Early effect of triciribine on the proteome of human KASUMI-2 leukemia cells (6 h vs DMSO)

KASUMI-2 cells, a human B-cell precursor acute lymphoblastic leukemia line, were exposed to 1 µM triciribine or DMSO vehicle for 6 hours. Triciribine is a nucleoside analog that adenosine kinase phosphorylates to TCN-P. TCN-P interferes with purine nucleotide synthesis and other nucleotide-dependent processes, causing metabolic and DNA-damage stress. Although triciribine is commonly described as an Akt inhibitor, it did not consistently suppress Akt signaling in this study.

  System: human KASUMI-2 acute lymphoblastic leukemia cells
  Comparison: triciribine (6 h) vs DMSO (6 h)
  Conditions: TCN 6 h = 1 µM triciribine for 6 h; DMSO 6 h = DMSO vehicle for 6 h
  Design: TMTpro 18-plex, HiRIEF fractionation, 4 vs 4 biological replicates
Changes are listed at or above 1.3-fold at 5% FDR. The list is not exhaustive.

Of 8615 proteins tested, 11 were higher and 1 lower in “TCN 6 h” than in “DMSO 6 h”.

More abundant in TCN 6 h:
  Cyclin-dependent kinase inhibitor 1 (CDKN1A)  2×
  Interleukin-1 beta (IL1B)  1.9×
  Cyclic AMP-dependent transcription factor ATF-3 (ATF3)  1.9×
  Spexin (SPX)  1.9×
  Cystine/glutamate transporter (SLC7A11)  1.5×
  Nuclear factor erythroid 2-related factor 2 (NFE2L2)  1.5×
  mRNA decay activator protein ZFP36L1 (ZFP36L1)  1.5×
  Fos-related antigen 2 (FOSL2)  1.4×
  Sestrin-2 (SESN2)  1.4×
  Dual specificity protein phosphatase 4 (DUSP4)  1.3×
  Homocysteine-responsive endoplasmic reticulum-resident ubiquitin-like domain member 1 protein (HERPUD1)  1.3×

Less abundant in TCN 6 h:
  Ornithine decarboxylase (ODC1)  1.3×

Most of the proteins that increase are stress-responsive regulators. They include the p53 target p21 (CDKN1A), ATF3, sestrin-2, the cystine/glutamate transporter SLC7A11, NRF2 (NFE2L2) and the ER stress protein HERPUD1. Ornithine decarboxylase, a short-lived enzyme of polyamine synthesis, decreases.